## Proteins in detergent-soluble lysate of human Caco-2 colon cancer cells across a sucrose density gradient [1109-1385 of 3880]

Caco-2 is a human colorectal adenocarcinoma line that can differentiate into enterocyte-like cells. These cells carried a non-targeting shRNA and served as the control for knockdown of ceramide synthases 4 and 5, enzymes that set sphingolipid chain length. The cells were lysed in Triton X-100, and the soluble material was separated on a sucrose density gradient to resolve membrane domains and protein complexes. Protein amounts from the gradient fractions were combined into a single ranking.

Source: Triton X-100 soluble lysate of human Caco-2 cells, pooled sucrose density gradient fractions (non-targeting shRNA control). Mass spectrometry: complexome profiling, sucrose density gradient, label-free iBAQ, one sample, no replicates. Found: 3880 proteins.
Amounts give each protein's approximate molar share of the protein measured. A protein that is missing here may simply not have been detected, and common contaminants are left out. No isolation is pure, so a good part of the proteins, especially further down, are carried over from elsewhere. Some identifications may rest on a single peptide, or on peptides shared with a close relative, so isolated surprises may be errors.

| gene name | protein id | name | amount (ppm) | annotated in |
| --- | --- | --- | --- | --- |
| UBXN1 | E9PRQ7 | UBX domain-containing protein 1 | 58 |  |
| LMBRD1 | Q9NUN5 | Lysosomal cobalamin transport escort protein LMBD1 | 58 | endoplasmic reticulum and lysosome |
| LDAH | B5MDU6 | Lipid droplet-associated hydrolase | 58 |  |
| MLEC | Q14165 | Malectin | 58 | endoplasmic reticulum |
| NXN | Q6DKJ4 | Nucleoredoxin | 58 | cytoplasm and cytosol |
| STAT1 | P42224 | Signal transducer and activator of transcription 1-alpha/beta | 58 | cytoplasm and nucleus |
| ORMDL2 | Q53FV1 | ORM1-like protein 2 | 58 | endoplasmic reticulum |
| ATP6V1B2 | P21281 | V-type proton ATPase subunit B, brain isoform | 58 | apical cell membrane and melanosome |
| MAP2K1 | Q02750 | Dual specificity mitogen-activated protein kinase kinase 1 | 58 | cytoplasm and cytoskeleton |
| SPAG9 | A0A087X2D8 | C-Jun-amino-terminal kinase-interacting protein 4 | 57 |  |
| UQCRC2 | H3BRG4 | Cytochrome b-c1 complex subunit 2, mitochondrial | 57 |  |
| BPNT2 | Q9NX62 | Golgi-resident adenosine 3',5'-bisphosphate 3'-phosphatase | 57 | Golgi |
| ABCE1 | P61221 | ATP-binding cassette sub-family E member 1 | 57 | cytoplasm and mitochondrion |
| UGGT1 | Q9NYU2 | UDP-glucose:glycoprotein glucosyltransferase 1 | 57 | endoplasmic reticulum |
| LUC7L2 | A0A0A6YYJ8 | Putative RNA-binding protein Luc7-like 2 | 56 |  |
| NUDC | Q9Y266 | Nuclear migration protein nudC | 56 | cytoplasm and cytoskeleton |
| PSAP | C9JIZ6 | Prosaposin | 56 |  |
| CBX3 | Q13185 | Chromobox protein homolog 3 | 56 | nucleus |
| SLC1A3 | A0A087X0U3 | Amino acid transporter | 56 |  |
| DARS2 | Q6PI48 | Aspartate--tRNA ligase, mitochondrial | 56 | mitochondrion |
| ARFGEF2 | Q9Y6D5 | Brefeldin A-inhibited guanine nucleotide-exchange protein 2 | 56 | cytoplasm and membrane |
| GPRC5A | Q8NFJ5 | Retinoic acid-induced protein 3 | 56 | cell membrane and cytoplasmic vesicle membrane |
| CELF4 | K7EJW4 | CUGBP Elav-like family member 4 | 56 |  |
| MMGT1 | Q8N4V1 | ER membrane protein complex subunit 5 | 56 | endoplasmic reticulum and Golgi |
| SRRT | Q9BXP5 | Serrate RNA effector molecule homolog | 56 | nucleus and nucleoplasm |
| CNP | P09543 | 2',3'-cyclic-nucleotide 3'-phosphodiesterase | 56 | membrane and melanosome |
| DNAJC13 | O75165 | DnaJ homolog subfamily C member 13 | 55 | early endosome and early endosome membrane |
| NPM3 | O75607 | Nucleoplasmin-3 | 55 | nucleus and nucleolus |
| PRNP | A2A2V1 | Major prion protein | 55 |  |
| SNRPG | Q49AN9 | SNRPG protein | 55 |  |
| FXYD3 | S4R445 | FXYD domain-containing ion transport regulator | 54 |  |
| ALG13 | A0A096LNJ4 | Putative bifunctional UDP-N-acetylglucosamine transferase and deubiquitinase ALG13 | 54 |  |
| RABIF | P47224 | Guanine nucleotide exchange factor MSS4 | 54 |  |
| ILKAP | Q9H0C8 | Integrin-linked kinase-associated serine/threonine phosphatase 2C | 54 | cytoplasm |
| PECR | Q9BY49 | Peroxisomal trans-2-enoyl-CoA reductase | 54 | peroxisome |
| CREG1 | O75629 | Protein CREG1 | 54 | secreted |
| NANS | Q9NR45 | N-acetylneuraminate-9-phosphate synthase | 54 |  |
| AP3B1 | O00203 | AP-3 complex subunit beta-1 | 54 | cytoplasmic vesicle and clathrin-coated vesicle membrane |
| DDX39A | O00148 | ATP-dependent RNA helicase DDX39A | 54 | nucleus and cytoplasm |
| CHAC2 | Q8WUX2 | Glutathione-specific gamma-glutamylcyclotransferase 2 | 53 | cytoplasm and cytosol |
| PFKM | P08237 | ATP-dependent 6-phosphofructokinase, muscle type | 53 | cytoplasm |
| PGM3 | O95394 | Phosphoacetylglucosamine mutase | 53 |  |
| IPO4 | Q8TEX9 | Importin-4 | 53 | cytoplasm and nucleus |
| FDPS | P14324 | Farnesyl pyrophosphate synthase | 53 | cytoplasm |
| USP10 | Q14694 | Ubiquitin carboxyl-terminal hydrolase 10 | 53 | cytoplasm and nucleus |
| SEC24C | G5EA31 | Protein transport protein Sec24C | 53 |  |
| UQCRC1 | P31930 | Cytochrome b-c1 complex subunit 1, mitochondrial | 53 | mitochondrion |
| TSPAN3 | H0YKJ9 | Tetraspanin-3 | 52 |  |
| CNDP2 | Q96KP4 | Cytosolic non-specific dipeptidase | 52 | cytoplasm |
| IPO7 | O95373 | Importin-7 | 52 | cytoplasm and nucleus |
| COQ9 | O75208 | Ubiquinone biosynthesis protein COQ9, mitochondrial | 52 | mitochondrion |
| SLC25A6 | P12236 | ADP/ATP translocase 3 | 52 | mitochondrion and membrane |
| TSN | Q15631 | Translin | 52 | cytoplasm and nucleus |
| SPPL2A | H0YNA7 | Signal peptide peptidase-like 2A | 52 |  |
| DUSP23 | Q9BVJ7 | Dual specificity protein phosphatase 23 | 52 | cytoplasm and cytosol |
| AIP | O00170 | AH receptor-interacting protein | 51 | cytoplasm |
| PRKDC | P78527 | DNA-dependent protein kinase catalytic subunit | 51 | nucleus and nucleolus |
| DPYSL2 | A0A1C7CYX9 | Dihydropyrimidinase-related protein 2 | 51 |  |
| PHB1 | P35232 | Prohibitin 1 | 51 | mitochondrion and nucleus |
| TMBIM1 | C9JEN3 | Protein lifeguard 3 | 51 |  |
| BAG6 | A0A024RCR6 |  | 51 |  |
| CBR3 | O75828 | Carbonyl reductase [NADPH] 3 | 51 | cytoplasm |
| MATR3 | A0A0R4J2E8 | Matrin-3 | 51 |  |
| GNAS | P63092 | Guanine nucleotide-binding protein G(s) subunit alpha isoforms short | 51 | cell membrane |
| NUP58 | Q5JRG1 | Nucleoporin p58/p45 | 51 |  |
| ARRB1 | E9PM35 | Beta-arrestin-1 | 50 |  |
| PRPS2 | P11908 | Ribose-phosphate pyrophosphokinase 2 | 50 |  |
| UPF1 | Q92900 | Regulator of nonsense transcripts 1 | 50 | cytoplasm and p-body |
| GSTA2 | P09210 | Glutathione S-transferase A2 | 50 | cytoplasm |
| SRSF1 | J3KTL2 | Serine/arginine-rich-splicing factor 1 | 50 |  |
| TSPAN8 | P19075 | Tetraspanin-8 | 50 | cell membrane |
| CDK5RAP3 | Q96JB5 | CDK5 regulatory subunit-associated protein 3 | 50 | endoplasmic reticulum and cytoplasm |
| DRAP1 | E9PQX9 | Dr1-associated corepressor | 50 |  |
| LSR | S4R3V8 | Lipolysis-stimulated lipoprotein receptor | 50 |  |
| PPM1H | Q9ULR3 | Protein phosphatase 1H | 49 | nucleus and cytoplasm |
| PHB2 | J3KPX7 | Prohibitin-2 | 49 |  |
| DNAAF5 | Q86Y56 | Dynein axonemal assembly factor 5 | 49 | cytoplasm and dynein axonemal particle |
| UBXN4 | Q92575 | UBX domain-containing protein 4 | 49 | endoplasmic reticulum and nucleus |
| PXN | A0A1B0GTU4 | Paxillin | 49 |  |
| RAB11FIP1 | Q6WKZ4 | Rab11 family-interacting protein 1 | 49 | recycling endosome and cytoplasmic vesicle |
| MPDU1 | J3QS48 | Mannose-P-dolichol utilization defect 1 protein | 49 |  |
| MTHFD1L | A0A087WVM4 | Monofunctional C1-tetrahydrofolate synthase, mitochondrial | 49 |  |
| DPM3 | Q9P2X0 | Dolichol-phosphate mannosyltransferase subunit 3 | 49 | endoplasmic reticulum |
| FN1 | P02751 | Fibronectin | 49 | secreted and extracellular space |
| DNAJB11 | Q9UBS4 | DnaJ homolog subfamily B member 11 | 49 | endoplasmic reticulum |
| ITFG1 | Q8TB96 | T-cell immunomodulatory protein | 49 | secreted and membrane |
| SACM1L | Q9NTJ5 | Phosphatidylinositol-3-phosphatase SAC1 | 48 | endoplasmic reticulum and Golgi |
| ZPR1 | H7C0E5 | Zinc finger protein ZPR1 | 48 |  |
| YES1 | J3QRU1 | Tyrosine-protein kinase | 48 |  |
| LAMC1 | P11047 | Laminin subunit gamma-1 | 48 | secreted and extracellular space |
| SORT1 | Q99523 | Sortilin | 48 | Golgi and endosome membrane |
| ADPGK | Q9BRR6 | ADP-dependent glucokinase | 48 | secreted |
| EIF4G2 | D3DQV9 | Eukaryotic translation initiation factor 4 gamma 2 | 48 |  |
| ARFGAP2 | E9PQP3 | ADP-ribosylation factor GTPase-activating protein 2 | 48 |  |
| PITRM1 | Q5JRX3 | Presequence protease, mitochondrial | 48 | mitochondrion |
| FXN | C9JAX1 | Frataxin, mitochondrial | 48 |  |
| NCEH1 | A0A0R4J2G3 | Arylacetamide deacetylase-like 1 | 48 |  |
| ACTG1 | P63261 | Actin, cytoplasmic 2 | 47 | cytoplasm and cytoskeleton |
| PM20D2 | Q8IYS1 | Xaa-Arg dipeptidase | 47 |  |
| CMBL | Q96DG6 | Carboxymethylenebutenolidase homolog | 47 | cytoplasm and cytosol |
| STK24 | B4DR80 | Serine/threonine-protein kinase 24 | 47 |  |
| PAIP1 | Q9H074 | Polyadenylate-binding protein-interacting protein 1 | 47 | cytoplasm |
| STOM | P27105 | Stomatin | 47 | cell membrane and cytoplasm |
| DNAJA2 | O60884 | DnaJ homolog subfamily A member 2 | 47 | membrane |
| HAT1 | O14929 | Histone acetyltransferase type B catalytic subunit | 47 | nucleus and mitochondrion |
| PMPCA | Q10713 | Mitochondrial-processing peptidase subunit alpha | 47 | mitochondrion |
| TACO1 | Q9BSH4 | Translational activator of cytochrome c oxidase 1 | 47 | mitochondrion |
| CA13 | Q8N1Q1 | Carbonic anhydrase 13 | 46 |  |
| KIAA2013 | Q8IYS2 | Uncharacterized protein KIAA2013 | 46 | membrane |
| MRE11 | F8W7U8 | Double-strand break repair protein MRE11 | 46 |  |
| NUP35 | Q8NFH5 | Nucleoporin NUP35 | 46 | nucleus and nuclear pore complex |
| ITGA1 | P56199 | Integrin alpha-1 | 46 | membrane |
| SPCS2 | A0A087WUC6 | Signal peptidase complex subunit 2 | 46 |  |
| CPT2 | A0A1B0GVF3 | Carnitine O-palmitoyltransferase 2, mitochondrial | 46 |  |
| CERS2 | Q5SZE2 | Ceramide synthase 2 | 46 |  |
| EI24 | E9PQN7 | Etoposide-induced protein 2.4 homolog | 46 |  |
| ATXN2L | Q8WWM7 | Ataxin-2-like protein | 46 | membrane and cytoplasm |
| RNASEH2C | H0YEF3 | Ribonuclease H2 subunit C | 45 |  |
| BOLA1 | Q9Y3E2 | BolA-like protein 1 | 45 | mitochondrion |
| ACO1 | P21399 | Cytoplasmic aconitate hydratase | 45 | cytoplasm and cytosol |
| CCT7 | Q99832 | T-complex protein 1 subunit eta | 45 | cytoplasm |
| TTC1 | Q99614 | Tetratricopeptide repeat protein 1 | 45 |  |
| AIFM2 | Q9BRQ8 | Ferroptosis suppressor protein 1 | 45 | lipid droplet and cell membrane |
| GET3 | O43681 | ATPase GET3 | 44 | cytoplasm and endoplasmic reticulum |
| LAP3 | P28838 | Cytosol aminopeptidase | 44 | cytoplasm |
| EPB41L1 | A0A0C4DH22 | Band 4.1-like protein 1 | 44 |  |
| TNS3 | Q68CZ2 | Tensin-3 | 44 | cell junction and focal adhesion |
| AZGP1 | P25311 | Zinc-alpha-2-glycoprotein | 44 | secreted |
| BUD31 | P41223 | Protein BUD31 homolog | 44 | nucleus |
| ZBTB8OS | A0A087WW18 | Protein archease | 44 |  |
| SEC22B | O75396 | Vesicle-trafficking protein SEC22b | 44 | endoplasmic reticulum and Golgi |
| SIAE | Q9HAT2 | Sialate O-acetylesterase | 44 | lysosome and cytoplasm |
| NAPG | Q99747 | Gamma-soluble NSF attachment protein | 43 | membrane and Golgi |
| RDX | P35241 | Radixin | 43 | cell membrane and cytoplasm |
| NECTIN2 | Q92692 | Nectin-2 | 43 | cell membrane |
| GFUS | Q13630 | GDP-L-fucose synthase | 43 |  |
| ADGRG1 | Q9Y653 | Adhesion G-protein coupled receptor G1 | 43 | cell membrane and secreted |
| Nbla03646 | Q3LIE7 | Delta(24)-sterol reductase | 43 |  |
| RPS4X | P62701 | Small ribosomal subunit protein eS4, X isoform | 43 | cytoplasm and nucleus |
| ACTN1 | P12814 | Alpha-actinin-1 | 43 | cytoplasm and cytoskeleton |
| CHRAC1 | Q9NRG0 | Chromatin accessibility complex protein 1 | 43 | nucleus |
| GMFB | G3V4P8 | Glia maturation factor beta | 43 |  |
| EIF2S2 | P20042 | Eukaryotic translation initiation factor 2 subunit 2 | 43 | cytoplasm and cytosol |
| TMED3 | Q9Y3Q3 | Transmembrane emp24 domain-containing protein 3 | 43 | endoplasmic reticulum and Golgi |
| TMEM87A | Q8NBN3 | Transmembrane protein 87A | 43 | cell membrane and Golgi |
| TIAL1 | Q01085 | Nucleolysin TIAR | 43 | nucleus and cytoplasm |
| SYNGR3 | O43761 | Synaptogyrin-3 | 42 | cytoplasmic vesicle and secretory vesicle |
| GOLGA2 | Q08379 | Golgin subfamily A member 2 | 42 | Golgi and endoplasmic reticulum |
| NME4 | A0A087WVT9 | Nucleoside diphosphate kinase | 42 |  |
| GPX7 | Q96SL4 | Glutathione peroxidase 7 | 42 | secreted |
| PPP4R2 | C9IZ04 | Serine/threonine-protein phosphatase 4 regulatory subunit 2 | 42 |  |
| NQO2 | P16083 | Ribosyldihydronicotinamide dehydrogenase [quinone] | 42 | cytoplasm |
| PPP2CA | P67775 | Serine/threonine-protein phosphatase 2A catalytic subunit alpha isoform | 42 | cytoplasm and nucleus |
| HAVCR1 | Q96D42 | Hepatitis A virus cellular receptor 1 | 42 | cell membrane |
| ECPAS | Q5VYK3 | Proteasome adapter and scaffold protein ECM29 | 42 | endoplasmic reticulum and endosome |
| RTF1 | Q92541 | RNA polymerase-associated protein RTF1 homolog | 42 | nucleus and nucleoplasm |
| ABHD11 | Q8NFV4 | sn-1-specific diacylglycerol lipase ABHD11 | 41 | mitochondrion |
| CEACAM6 | P40199 | Cell adhesion molecule CEACAM6 | 41 | cell membrane and apical cell membrane |
| ACY1 | A0A1B0GU86 | Aminoacylase-1 | 41 |  |
| TXNRD1 | E2QRB9 | Thioredoxin reductase 1, cytoplasmic | 41 |  |
| RBX1 | P62877 | E3 ubiquitin-protein ligase RBX1 | 41 | cytoplasm and nucleus |
| RBBP4 | Q09028 | Histone-binding protein RBBP4 | 41 | nucleus and chromosome |
| ERLIN2 | E5RHW4 | Erlin-2 | 41 |  |
| RANBP3 | B7Z7F3 | Ran-binding protein 3 | 41 |  |
| KRTCAP2 | Q8N6L1 | Dolichyl-diphosphooligosaccharide--protein glycosyltransferase subunit KCP2 | 41 | endoplasmic reticulum |
| TUBB2A | Q13885 | Tubulin beta-2A chain | 41 | cytoplasm and cytoskeleton |
| CYRIB | Q9NUQ9 | CYFIP-related Rac1 interactor B | 41 | membrane and mitochondrion |
| UFD1 | Q92890 | Ubiquitin recognition factor in ER-associated degradation protein 1 | 41 | nucleus and cytoplasm |
| HNRNPL | P14866 | Heterogeneous nuclear ribonucleoprotein L | 40 | nucleus and nucleoplasm |
| PAPOLA | G3XAH6 | Poly(A) polymerase alpha | 40 |  |
| H1-2 | P16403 | Histone H1.2 | 40 | nucleus and chromosome |
| SFN | P31947 | 14-3-3 protein sigma | 40 | cytoplasm and nucleus |
| GALE | Q14376 | UDP-glucose 4-epimerase | 40 |  |
| NECAP2 | Q9NVZ3 | Adaptin ear-binding coat-associated protein 2 | 39 | cytoplasmic vesicle and clathrin-coated vesicle membrane |
| UFC1 | Q9Y3C8 | Ubiquitin-fold modifier-conjugating enzyme 1 | 39 |  |
| FAM219B | H3BRU1 | Protein FAM219B | 39 |  |
| MYL12A | J3QRS3 | Myosin regulatory light chain 12A | 39 |  |
| NTMT1 | Q9BV86 | N-terminal Xaa-Pro-Lys N-methyltransferase 1 | 39 | nucleus |
| ALPI | P09923 | Intestinal-type alkaline phosphatase | 39 | cell membrane |
| SLC27A2 | O14975 | Long-chain fatty acid transport protein 2 | 39 | endoplasmic reticulum and peroxisome |
| KPNA3 | O00505 | Importin subunit alpha-4 | 39 | cytoplasm and nucleus |
| DHRS7 | Q9Y394 | Dehydrogenase/reductase SDR family member 7 | 39 | endoplasmic reticulum |
| MAN2A1 | Q16706 | Alpha-mannosidase 2 | 39 | Golgi |
| LSM3 | P62310 | U6 snRNA-associated Sm-like protein LSm3 | 38 | nucleus |
| LTA4H | P09960 | Leukotriene A-4 hydrolase | 38 | cytoplasm |
| MVD | P53602 | Diphosphomevalonate decarboxylase | 38 | cytoplasm |
| AIFM1 | O95831 | Apoptosis-inducing factor 1, mitochondrial | 38 | mitochondrion and cytoplasm |
| MAVS | Q7Z434 | Mitochondrial antiviral-signaling protein | 38 | mitochondrion and peroxisome |
| PITPNA | Q00169 | Phosphatidylinositol transfer protein alpha isoform | 38 | cytoplasm and nucleus |
| RAB35 | Q15286 | Ras-related protein Rab-35 | 38 | cell membrane and membrane |
| ARCN1 | B0YIW6 | Archain 1, isoform CRA_a | 38 |  |
| GLDC | P23378 | Glycine dehydrogenase (decarboxylating), mitochondrial | 38 | mitochondrion |
| NT5DC1 | Q5TFE4 | 5'-nucleotidase domain-containing protein 1 | 38 |  |
| TCERG1 | O14776 | Transcription elongation regulator 1 | 38 | nucleus |
| SLC7A1 | P30825 | High affinity cationic amino acid transporter 1 | 37 | cell membrane |
| SPRYD4 | Q8WW59 | SPRY domain-containing protein 4 | 37 |  |
| FUNDC1 | Q8IVP5 | FUN14 domain-containing protein 1 | 37 | mitochondrion |
| XPO5 | Q9HAV4 | Exportin-5 | 37 | nucleus and cytoplasm |
| UBAP2 | Q5T6F2 | Ubiquitin-associated protein 2 | 37 | nucleus and chromosome |
| NUCB1 | Q02818 | Nucleobindin-1 | 37 | Golgi and cytoplasm |
| SPINT1 | O43278 | Kunitz-type protease inhibitor 1 | 37 | secreted and cytoplasm |
| CLPTM1 | O96005 | Putative lipid scramblase CLPTM1 | 37 | membrane |
| SRSF7 | A0A0B4J1Z1 | Serine/arginine-rich-splicing factor 7 | 37 |  |
| SLC25A3 | F8VVM2 | Phosphate carrier protein, mitochondrial | 37 |  |
| ARMT1 | Q9H993 | Damage-control phosphatase ARMT1 | 37 |  |
| ANXA1 | P04083 | Annexin A1 | 37 | nucleus and cytoplasm |
| FKBP11 | F8VU90 | Peptidylprolyl isomerase | 37 |  |
| RTN4IP1 | Q8WWV3 | NAD(P)H oxidoreductase RTN4IP1, mitochondrial | 37 | mitochondrion |
| ITGA6 | P23229 | Integrin alpha-6 | 36 | cell membrane |
| IPO9 | Q96P70 | Importin-9 | 36 | cytoplasm and nucleus |
| EPS8L2 | Q9H6S3 | Epidermal growth factor receptor kinase substrate 8-like protein 2 | 36 | cytoplasm and cell projection |
| SRP9 | P49458 | Signal recognition particle 9 kDa protein | 36 | cytoplasm |
| DDB1 | Q16531 | DNA damage-binding protein 1 | 36 | cytoplasm and nucleus |
| LPCAT3 | Q6P1A2 | Lysophospholipid acyltransferase 5 | 36 | endoplasmic reticulum |
| SEC11A | H0YNG3 | Signal peptidase complex catalytic subunit SEC11 | 36 |  |
| ECH1 | M0R248 | Delta(3,5)-Delta(2,4)-dienoyl-CoA isomerase, mitochondrial | 36 |  |
| MAGED2 | Q5H909 | Melanoma-associated antigen D2 | 36 |  |
| PUF60 | A0A0J9YYL3 | Poly(U)-binding-splicing factor PUF60 | 36 |  |
| IDH2 | P48735 | Isocitrate dehydrogenase [NADP], mitochondrial | 36 | mitochondrion |
| HCFC1 | P51610 | Host cell factor 1 | 36 | cytoplasm and nucleus |
| SHTN1 | A0MZ66 | Shootin-1 | 36 | perikaryon and cell projection |
| OXSR1 | O95747 | Serine/threonine-protein kinase OSR1 | 36 | cytoplasm |
| MSH6 | P52701 | DNA mismatch repair protein Msh6 | 36 | nucleus and chromosome |
| CCT4 | P50991 | T-complex protein 1 subunit delta | 35 | cytoplasm and melanosome |
| YIF1A | A6NGW1 | Protein YIF1A | 35 |  |
| TMEM165 | Q9HC07 | Putative divalent cation/proton antiporter TMEM165 | 35 | Golgi |
| CHDH | Q8NE62 | Choline dehydrogenase, mitochondrial | 35 | mitochondrion |
| HMGCL | P35914 | Hydroxymethylglutaryl-CoA lyase, mitochondrial | 35 | mitochondrion and peroxisome |
| MLST8 | Q9BVC4 | Target of rapamycin complex subunit LST8 | 35 | lysosome and cytoplasm |
| GOLM2 | Q6P4E1 | Protein GOLM2 | 35 | membrane |
| XPOT | O43592 | Exportin-T | 35 | nucleus and cytoplasm |
| TMPO | P42166 | Lamina-associated polypeptide 2, isoform alpha | 35 | nucleus and chromosome |
| RPL11 | P62913 | Large ribosomal subunit protein uL5 | 35 | nucleus and nucleolus |
| RPA1 | P27694 | Replication protein A 70 kDa DNA-binding subunit | 35 | nucleus and pml body |
| HSD17B7 | P56937 | 3-keto-steroid reductase/17-beta-hydroxysteroid dehydrogenase 7 | 35 | endoplasmic reticulum |
| CFAP20 | Q9Y6A4 | Cilia- and flagella-associated protein 20 | 35 | nucleus and cytoplasm |
| HNMT | P50135 | Histamine N-methyltransferase | 35 | cytoplasm |
| B4GALT5 | O43286 | Beta-1,4-galactosyltransferase 5 | 34 | Golgi |
| GINS3 | Q9BRX5 | DNA replication complex GINS protein PSF3 | 34 | nucleus and chromosome |
| LRRC20 | X6RK58 | Leucine-rich repeat-containing protein 20 | 34 |  |
| HMGCS2 | P54868 | Hydroxymethylglutaryl-CoA synthase, mitochondrial | 34 | mitochondrion |
| CYP2S1 | Q96SQ9 | Cytochrome P450 2S1 | 34 | endoplasmic reticulum and microsome membrane |
| SYNJ2BP-COX16 | A0A087WUM0 | SYNJ2BP-COX16 readthrough | 34 |  |
| RPS23 | P62266 | Small ribosomal subunit protein uS12 | 34 | cytoplasm and cytosol |
| IVD | A0A0A0MT83 | Isovaleryl-CoA dehydrogenase, mitochondrial | 34 |  |
| RPS10-NUDT3 | A0A1W2PQS6 | RPS10-NUDT3 readthrough | 34 |  |
| BET1 | H7C1N3 | BET1 homolog | 34 |  |
| DDX42 | Q86XP3 | ATP-dependent RNA helicase DDX42 | 34 | cytoplasm and nucleus |
| CCT2 | P78371 | T-complex protein 1 subunit beta | 34 | cytoplasm |
| YARS1 | P54577 | Tyrosine--tRNA ligase, cytoplasmic | 33 | cytoplasm and nucleus |
| MT-CO2 | P00403 | Cytochrome c oxidase subunit 2 | 33 | mitochondrion |
| YIPF4 | H7C0D5 | Protein YIPF4 | 33 |  |
| SH3GL1 | Q99961 | Endophilin-A2 | 33 | cytoplasm and early endosome membrane |
| GNPNAT1 | Q96EK6 | Glucosamine 6-phosphate N-acetyltransferase | 33 | Golgi and endosome membrane |
| MPZL2 | O60487 | Myelin protein zero-like protein 2 | 33 | membrane |
| P4HA1 | P13674 | Prolyl 4-hydroxylase subunit alpha-1 | 33 | endoplasmic reticulum |
| TBRG4 | Q969Z0 | FAST kinase domain-containing protein 4 | 33 | mitochondrion |
| ERGIC2 | A0A087WU02 | Endoplasmic reticulum-Golgi intermediate compartment protein 2 | 33 |  |
| FKBP9 | O95302 | Peptidyl-prolyl cis-trans isomerase FKBP9 | 33 | endoplasmic reticulum |
| ZFPL1 | O95159 | Zinc finger protein-like 1 | 33 | Golgi |
| PRPS1 | P60891 | Ribose-phosphate pyrophosphokinase 1 | 33 |  |
| NDUFAF7 | Q7L592 | Protein arginine methyltransferase NDUFAF7, mitochondrial | 33 | mitochondrion |
| ANO6 | Q4KMQ2 | Anoctamin-6 | 33 | cell membrane |
| YIPF6 | Q96EC8 | Protein YIPF6 | 33 | Golgi |
| CPVL | Q9H3G5 | Probable serine carboxypeptidase CPVL | 33 |  |
| NAPA | M0R0Y2 | Alpha-soluble NSF attachment protein | 33 |  |
| ACSL1 | P33121 | Long-chain-fatty-acid--CoA ligase 1 | 33 | mitochondrion and peroxisome |
| SNRPA1 | P09661 | U2 small nuclear ribonucleoprotein A' | 33 | nucleus |
| CMTM8 | Q8IZV2 | CKLF-like MARVEL transmembrane domain-containing protein 8 | 33 | membrane and cytoplasm |
| RIMOC1 | A6NDU8 | RAB7A-interacting MON1-CCZ1 complex subunit 1 | 32 | cytoplasm and cytosol |
| CBFB | Q13951 | Core-binding factor subunit beta | 32 | nucleus |
| MGAT2 | Q10469 | Alpha-1,6-mannosyl-glycoprotein 2-beta-N-acetylglucosaminyltransferase | 32 | Golgi |
| QSOX2 | Q6ZRP7 | Sulfhydryl oxidase 2 | 32 | membrane and secreted |
| ALDOC | P09972 | Fructose-bisphosphate aldolase C | 32 |  |
| PRPSAP2 | O60256 | Phosphoribosyl pyrophosphate synthase-associated protein 2 | 32 |  |
| PSMD8 | K7EJR3 | 26S proteasome non-ATPase regulatory subunit 8 | 32 |  |
| SERPINB6 | P35237 | Serpin B6 | 32 | cytoplasm |